Arabidopsis thaliana At3g24080 KRR1 family protein

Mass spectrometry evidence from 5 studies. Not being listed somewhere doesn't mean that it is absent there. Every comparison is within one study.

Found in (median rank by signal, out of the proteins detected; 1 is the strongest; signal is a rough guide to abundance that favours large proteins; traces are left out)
whole plant  #4000 of 10000 (1 study)

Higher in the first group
24 h white light vs 0 h (etiolated) [whole seedlings of Arabidopsis thaliana Col-0 grown 3 days in the dark]: 3.4-fold (n=3)
96 h white light vs 0 h (etiolated) [whole seedlings of Arabidopsis thaliana Col-0 grown 3 days in the dark]: 4.9-fold (n=3)

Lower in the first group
nitrogen starvation vs control with nitrogen [Arabidopsis thaliana Col-0 plants]: 2.3-fold (n=4)
nitrogen starvation vs control with nitrogen, in atg8 nine-gene mutant [Arabidopsis thaliana plants]: 1.9-fold (n=4)

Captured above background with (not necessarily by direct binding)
SPL-GFP anti-GFP pull-down vs input [anti-GFP pull-downs from nuclear extracts of induced inflorescences of Arabidopsis thaliana pSPL:SPL-GFP pAP1:AP1-GR ap1 cal plants at 9 days after induction vs nuclear extracts of induced inflorescences of Arabidopsis thaliana pSPL:SPL-GFP pAP1:AP1-GR ap1 cal plants at 9 days after induction]: 10-fold (n=4)
VRN1-FLAG line #37 IP vs IP in wild type without the transgene [anti-FLAG immunoprecipitates from crosslinked nuclei of Arabidopsis thaliana seedlings]: 9.1-fold (n=2)